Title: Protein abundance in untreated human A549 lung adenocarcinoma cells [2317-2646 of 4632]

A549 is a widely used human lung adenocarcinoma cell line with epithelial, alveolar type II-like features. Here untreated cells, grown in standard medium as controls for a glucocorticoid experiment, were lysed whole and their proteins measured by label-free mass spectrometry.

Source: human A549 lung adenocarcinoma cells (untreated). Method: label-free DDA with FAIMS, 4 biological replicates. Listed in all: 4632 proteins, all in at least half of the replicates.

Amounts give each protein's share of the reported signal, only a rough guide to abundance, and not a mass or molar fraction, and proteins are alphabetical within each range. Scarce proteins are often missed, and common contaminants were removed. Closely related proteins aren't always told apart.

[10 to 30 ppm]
gene,protein_name
AAMP,Angio-associated migratory cell protein
ABCB10,"ATP-binding cassette sub-family B member 10, mitochondrial"
ABCB7,"Iron-sulfur clusters transporter ABCB7, mitochondrial"
ABHD11,sn-1-specific diacylglycerol lipase ABHD11
ABRACL,Costars family protein ABRACL
ACOT13,Acyl-coenzyme A thioesterase 13
ACTB,"Actin, cytoplasmic 1"
ACTR10,Actin-related protein 10
ADGRE5,Adhesion G protein-coupled receptor E5
ADRM1,Proteasomal ubiquitin receptor ADRM1
AGL,Glycogen debranching enzyme
AIDA,"Axin interactor, dorsalization-associated protein"
AKAP8L,A-kinase anchor protein 8-like
ALDH4A1,"Delta-1-pyrroline-5-carboxylate dehydrogenase, mitochondrial"
AMPD2,AMP deaminase 2
ANKRD28,Serine/threonine-protein phosphatase 6 regulatory ankyrin repeat subunit A
ANPEP,Aminopeptidase N
ANTXR1,Anthrax toxin receptor 1
ARFIP1,Arfaptin-1
ARHGAP17,Rho GTPase-activating protein 17
ARMC6,Armadillo repeat-containing protein 6
ARPP19,cAMP-regulated phosphoprotein 19
ATAD1,Outer mitochondrial transmembrane helix translocase
ATAD3A,ATPase family AAA domain-containing protein 3A
ATP5MF,"ATP synthase F(0) complex subunit f, mitochondrial"
ATP6V1H,V-type proton ATPase subunit H
B3GAT3,Galactosylgalactosylxylosylprotein 3-beta-glucuronosyltransferase 3
B3GLCT,"Beta-1,3-glucosyltransferase"
BCS1L,Mitochondrial chaperone BCS1
BIN1,Myc box-dependent-interacting protein 1
BOD1L1,Biorientation of chromosomes in cell division protein 1-like 1
BTAF1,TATA-binding protein-associated factor 172
C11orf54,Ester hydrolase C11orf54
C8orf33,UPF0488 protein C8orf33
CAMK2D,Calcium/calmodulin-dependent protein kinase type II subunit delta
CCDC51,Mitochondrial potassium channel
CCDC86,Coiled-coil domain-containing protein 86
CCDC93,Coiled-coil domain-containing protein 93
CD2BP2,CD2 antigen cytoplasmic tail-binding protein 2
CDC27,Cell division cycle protein 27 homolog
CDK4,Cyclin-dependent kinase 4
CDS2,Phosphatidate cytidylyltransferase 2
CELF1,CUGBP Elav-like family member 1
CEPT1,Choline/ethanolaminephosphotransferase 1
CERT1,Ceramide transfer protein
CHLSN,Protein cholesin
CHMP1A,Charged multivesicular body protein 1a
CIAO1,Probable cytosolic iron-sulfur protein assembly protein CIAO1
CIAO2A,Cytosolic iron-sulfur assembly component 2A
CIZ1,Cip1-interacting zinc finger protein
CLPB,Mitochondrial disaggregase
CLU,Clusterin
COMMD8,COMM domain-containing protein 8
COMMD9,COMM domain-containing protein 9
COPS6,COP9 signalosome complex subunit 6
COQ8B,"Atypical kinase COQ8B, mitochondrial"
COX7A2L,"Cytochrome c oxidase subunit 7A2-like, mitochondrial"
CPD,Carboxypeptidase D
CPSF2,Cleavage and polyadenylation specificity factor subunit 2
CSK,Tyrosine-protein kinase CSK
CSNK1A1,Casein kinase I isoform alpha
CSNK2A1,Casein kinase II subunit alpha
CTR9,RNA polymerase-associated protein CTR9 homolog
CTSC,Dipeptidyl peptidase 1
CYP20A1,Cytochrome P450 20A1
CZIB,CXXC motif containing zinc binding protein
DBT,"Lipoamide acyltransferase component of branched-chain alpha-keto acid dehydrogenase complex, mitochondrial"
DCAF13,DDB1- and CUL4-associated factor 13
DCPS,m7GpppX diphosphatase
DCTN4,Dynactin subunit 4
DDAH1,"N(G),N(G)-dimethylarginine dimethylaminohydrolase 1"
DENND10,DENN domain-containing protein 10
DFFA,DNA fragmentation factor subunit alpha
DHFR,Dihydrofolate reductase
DHRS4,Dehydrogenase/reductase SDR family member 4
DHX16,Pre-mRNA-splicing factor ATP-dependent RNA helicase DHX16
DNAJB4,DnaJ homolog subfamily B member 4
DNAJC2,DnaJ homolog subfamily C member 2
DNAJC3,DnaJ homolog subfamily C member 3
DOCK10,Dedicator of cytokinesis protein 10
DOCK9,Dedicator of cytokinesis protein 9
DPP9,Dipeptidyl peptidase 9
DPY30,Protein dpy-30 homolog
EDIL3,EGF-like repeat and discoidin I-like domain-containing protein 3
EGLN1,Egl nine homolog 1
EIF2B2,Translation initiation factor eIF2B subunit beta
EIF2B5,Translation initiation factor eIF2B subunit epsilon
EIF4E2,Eukaryotic translation initiation factor 4E type 2
EIF4G3,Eukaryotic translation initiation factor 4 gamma 3
EPN1,Epsin-1
EPS15,Epidermal growth factor receptor substrate 15
ERAP1,Endoplasmic reticulum aminopeptidase 1
ERLIN1,Erlin-1
ERLIN2,Erlin-2
ESF1,ESF1 homolog
EXOC4,Exocyst complex component 4
EXOC6B,Exocyst complex component 6B
EXOSC7,Exosome complex component RRP42
FAM136A,Protein FAM136A
FAM162A,Protein FAM162A
FAM3C,Protein FAM3C
FAM98A,Protein FAM98A
FECH,"Ferrochelatase, mitochondrial"
FIP1L1,Pre-mRNA 3'-end-processing factor FIP1
FKBP15,FK506-binding protein 15
FMC1,Protein FMC1 homolog
FMN1,Formin-1
FNBP1L,Formin-binding protein 1-like
FOCAD,Focadhesin
GLRX5,"Glutaredoxin-related protein 5, mitochondrial"
GMPPA,Mannose-1-phosphate guanylyltransferase regulatory subunit alpha
GMPPB,Mannose-1-phosphate guanylyltransferase catalytic subunit beta
GNA11,Guanine nucleotide-binding protein subunit alpha-11
GNG12,Guanine nucleotide-binding protein G(I)/G(S)/G(O) subunit gamma-12
GNPAT,Dihydroxyacetone phosphate acyltransferase
GOLGA3,Golgin subfamily A member 3
GORASP2,Golgi reassembly-stacking protein 2
GRAMD1A,Protein Aster-A
GSK3A,Glycogen synthase kinase-3 alpha
HDDC2,5'-deoxynucleotidase HDDC2
HELLS,Lymphoid-specific helicase
HGH1,Protein HGH1 homolog
HIBCH,"3-hydroxyisobutyryl-CoA hydrolase, mitochondrial"
HMBS,Porphobilinogen deaminase
HOOK3,Protein Hook homolog 3
HSP90B2P,Putative endoplasmin-like protein
IAH1,Isoamyl acetate-hydrolyzing esterase 1 homolog
IFI16,Gamma-interferon-inducible protein 16
IFI35,Interferon-induced 35 kDa protein
IFT27,Intraflagellar transport protein 27 homolog
IMP3,U3 small nucleolar ribonucleoprotein protein IMP3
INPPL1,"Phosphatidylinositol 3,4,5-trisphosphate 5-phosphatase 2"
IREB2,Iron-responsive element-binding protein 2
ISOC1,Isochorismatase domain-containing protein 1
KCMF1,E3 ubiquitin-protein ligase KCMF1
KDM3B,Lysine-specific demethylase 3B
KIFBP,KIF-binding protein
LAMTOR1,Ragulator complex protein LAMTOR1
LGALS3BP,Galectin-3-binding protein
LIMS1,LIM and senescent cell antigen-like-containing domain protein 1
LSM5,U6 snRNA-associated Sm-like protein LSm5
LUC7L3,Luc7-like protein 3
LYPLA2,Acyl-protein thioesterase 2
MAD1L1,Mitotic spindle assembly checkpoint protein MAD1
MAGT1,Dolichyl-diphosphooligosaccharide--protein glycosyltransferase subunit MAGT1
MAN1B1,"Endoplasmic reticulum mannosyl-oligosaccharide 1,2-alpha-mannosidase"
MAP1LC3B,Microtubule-associated protein 1 light chain 3 beta
MAP1S,Microtubule-associated protein 1S
MDN1,Midasin
MEAK7,MTOR-associated protein MEAK7
MED23,Mediator of RNA polymerase II transcription subunit 23
METTL13,eEF1A lysine and N-terminal methyltransferase
MICAL2,[F-actin]-monooxygenase MICAL2
MIEN1,Migration and invasion enhancer 1
MME,Neprilysin
MOB4,MOB-like protein phocein
MON2,Protein MON2 homolog
MPI,Mannose-6-phosphate isomerase
MRE11,Double-strand break repair protein MRE11
MRPL10,Large ribosomal subunit protein uL10m
MRPL16,Large ribosomal subunit protein uL16m
MRPL17,Large ribosomal subunit protein bL17m
MRPL44,Large ribosomal subunit protein mL44
MRPL58,Large ribosomal subunit protein mL62
MRPS11,Small ribosomal subunit protein uS11m
MRPS30,Large ribosomal subunit protein mL65
MRRF,"Ribosome-recycling factor, mitochondrial"
MT-ND5,NADH-ubiquinone oxidoreductase chain 5
MTA1,Metastasis-associated protein MTA1
MTPAP,"Poly(A) RNA polymerase, mitochondrial"
MUC16,Mucin-16
MVD,Diphosphomevalonate decarboxylase
NARS2,Asparaginyl-tRNA synthetase
NBN,Nibrin
NDUFB8,"NADH dehydrogenase [ubiquinone] 1 beta subcomplex subunit 8, mitochondrial"
NDUFB9,NADH dehydrogenase [ubiquinone] 1 beta subcomplex subunit 9
NDUFS4,"NADH dehydrogenase [ubiquinone] iron-sulfur protein 4, mitochondrial"
NEK7,Serine/threonine-protein kinase Nek7
NEK9,Serine/threonine-protein kinase Nek9
NHP2,H/ACA ribonucleoprotein complex subunit 2
NIF3L1,NIF3-like protein 1
NMD3,60S ribosomal export protein NMD3
NOP9,Nucleolar protein 9
NOSIP,Nitric oxide synthase-interacting protein
NT5C,"5'(3')-deoxyribonucleotidase, cytosolic type"
NUDT1,Oxidized purine nucleoside triphosphate hydrolase
NXN,Nucleoredoxin
OGA,Protein O-GlcNAcase
OGFR,Opioid growth factor receptor
OSBPL8,Oxysterol-binding protein-related protein 8
OSGEP,tRNA N6-adenosine threonylcarbamoyltransferase
OSTF1,Osteoclast-stimulating factor 1
OXA1L,Mitochondrial inner membrane protein OXA1L
PDCD2L,Programmed cell death protein 2-like
PDS5B,Sister chromatid cohesion protein PDS5 homolog B
PITPNA,Phosphatidylinositol transfer protein alpha isoform
PKN2,Serine/threonine-protein kinase N2
PLCG1,"1-phosphatidylinositol 4,5-bisphosphate phosphodiesterase gamma-1"
PLXNB2,Plexin-B2
POLA1,DNA polymerase alpha catalytic subunit
POLDIP3,Polymerase delta-interacting protein 3
POLR1E,DNA-directed RNA polymerase I subunit RPA49
POTEJ,POTE ankyrin domain family member J
PPM1A,Protein phosphatase 1A
PPP1CC,Serine/threonine-protein phosphatase PP1-gamma catalytic subunit
PPP4R1,Serine/threonine-protein phosphatase 4 regulatory subunit 1
PPP4R2,Serine/threonine-protein phosphatase 4 regulatory subunit 2
PRIM1,DNA primase small subunit
PRIM2,DNA primase large subunit
PRMT3,Protein arginine N-methyltransferase 3
PRPSAP1,Phosphoribosyl pyrophosphate synthase-associated protein 1
PSMG1,Proteasome assembly chaperone 1
PTCD3,Small ribosomal subunit protein mS39
PTPN23,Tyrosine-protein phosphatase non-receptor type 23
PUS1,Pseudouridylate synthase 1 homolog
QSOX2,Sulfhydryl oxidase 2
RAB11FIP1,Rab11 family-interacting protein 1
RAB13,Ras-related protein Rab-13
RAB27A,Ras-related protein Rab-27A
RAB27B,Ras-related protein Rab-27B
RAB3GAP1,Rab3 GTPase-activating protein catalytic subunit
RAB8A,Ras-related protein Rab-8A
RABL6,Rab-like protein 6
RB1,Retinoblastoma-associated protein
RBBP5,Retinoblastoma-binding protein 5
RBM12B,RNA-binding protein 12B
RBM19,Probable RNA-binding protein 19
RBM47,RNA-binding protein 47
RETSAT,"All-trans-retinol 13,14-reductase"
RFC1,Replication factor C subunit 1
RIDA,2-iminobutanoate/2-iminopropanoate deaminase
RNF20,E3 ubiquitin-protein ligase BRE1A
RNF40,E3 ubiquitin-protein ligase BRE1B
RPF2,Ribosome production factor 2 homolog
RRAGC,Ras-related GTP-binding protein C
RRP1,Ribosomal RNA processing protein 1 homolog A
RRP7A,Ribosomal RNA-processing protein 7 homolog A
RRP8,Ribosomal RNA-processing protein 8
RTCA,RNA 3'-terminal phosphate cyclase
RUFY1,RUN and FYVE domain-containing protein 1
S100A9,Protein S100-A9
SAR1B,Small COPII coat GTPase SAR1B
SARS2,"Serine--tRNA ligase, mitochondrial"
SCP2,Sterol carrier protein 2
SCYL1,N-terminal kinase-like protein
SCYL2,SCY1-like protein 2
SDF2L1,Stromal cell-derived factor 2-like protein 1
SDSL,Serine dehydratase-like
SELENBP1,Methanethiol oxidase
SEPHS1,"Selenide, water dikinase 1"
SERPINB2,Plasminogen activator inhibitor 2
SF3B5,Splicing factor 3B subunit 5
SF3B6,Splicing factor 3B subunit 6
SFXN3,Sideroflexin-3
SH3GLB2,Endophilin-B2
SKIC2,Superkiller complex protein 2
SLC30A1,Proton-coupled zinc antiporter SLC30A1
SLC39A14,Metal cation symporter ZIP14
SLTM,SAFB-like transcription modulator
SMAD3,Mothers against decapentaplegic homolog 3
SMAP,Small acidic protein
SMARCA1,SWI/SNF-related matrix-associated actin-dependent regulator of chromatin subfamily A member 1
SMARCB1,SWI/SNF-related matrix-associated actin-dependent regulator of chromatin subfamily B member 1
SMARCE1,SWI/SNF-related matrix-associated actin-dependent regulator of chromatin subfamily E member 1
SMPD4,Sphingomyelin phosphodiesterase 4
SMYD5,Protein-lysine N-trimethyltransferase SMYD5
SNX27,Sorting nexin-27
SPAG7,Sperm-associated antigen 7
SPART,Spartin
SPCS1,Signal peptidase complex subunit 1
SPG21,Maspardin
SRPK2,SRSF protein kinase 2
STAMBP,STAM-binding protein
STIM1,Stromal interaction molecule 1
STRN,Striatin
STRN4,Striatin-4
STXBP1,Syntaxin-binding protein 1
SYF2,Pre-mRNA-splicing factor SYF2
SYNE1,Nesprin-1
SYNJ2BP,Synaptojanin-2-binding protein
SYNM,Synemin
TACC2,Transforming acidic coiled-coil-containing protein 2
TBC1D15,TBC1 domain family member 15
TFPI2,Tissue factor pathway inhibitor 2
THBS1,Thrombospondin-1
THOC5,THO complex subunit 5
THOC6,THO complex subunit 6
TIMM13,Mitochondrial import inner membrane translocase subunit Tim13
TIMM23,Mitochondrial import inner membrane translocase subunit Tim23
TMEM126A,Transmembrane protein 126A
TMEM165,Putative divalent cation/proton antiporter TMEM165
TMEM256,Transmembrane protein 256
TMEM97,Sigma intracellular receptor 2
TMX3,Protein disulfide-isomerase TMX3
TNPO2,Transportin-2
TOR1AIP2,Torsin-1A-interacting protein 2
TRAPPC8,Trafficking protein particle complex subunit 8
TRIM32,E3 ubiquitin-protein ligase TRIM32
TRIR,Telomerase RNA component interacting RNase
TRMT6,tRNA (adenine(58)-N(1))-methyltransferase non-catalytic subunit TRM6
TSSC4,U5 small nuclear ribonucleoprotein TSSC4
TUBGCP3,Gamma-tubulin complex component 3
TXN2,"Thioredoxin, mitochondrial"
UBASH3B,Ubiquitin-associated and SH3 domain-containing protein B
UBE2C,Ubiquitin-conjugating enzyme E2 C
UBE2R2,Ubiquitin-conjugating enzyme E2 R2
UBE2Z,Ubiquitin-conjugating enzyme E2 Z
UBE3A,Ubiquitin-protein ligase E3A
UBQLN2,Ubiquilin-2
UBXN4,UBX domain-containing protein 4
UFM1,Ubiquitin-fold modifier 1
UROD,Uroporphyrinogen decarboxylase
USP19,Ubiquitin carboxyl-terminal hydrolase 19
USP47,Ubiquitin carboxyl-terminal hydrolase 47
USP8,Ubiquitin carboxyl-terminal hydrolase 8
UTP3,Something about silencing protein 10
VAC14,Protein VAC14 homolog
VKORC1L1,Vitamin K epoxide reductase complex subunit 1-like protein 1
VPS35L,VPS35 endosomal protein-sorting factor-like
WDR5,WD repeat-containing protein 5
WDR74,WD repeat-containing protein 74
WNK1,Serine/threonine-protein kinase WNK1
XAB2,Pre-mRNA-splicing factor SYF1
YIF1B,Protein YIF1B
YLPM1,YLP motif-containing protein 1
YTHDF3,YTH domain-containing family protein 3
ZC3H18,Zinc finger CCCH domain-containing protein 18
ZCCHC8,Zinc finger CCHC domain-containing protein 8
ZNF185,Zinc finger protein 185
ZWILCH,Protein zwilch homolog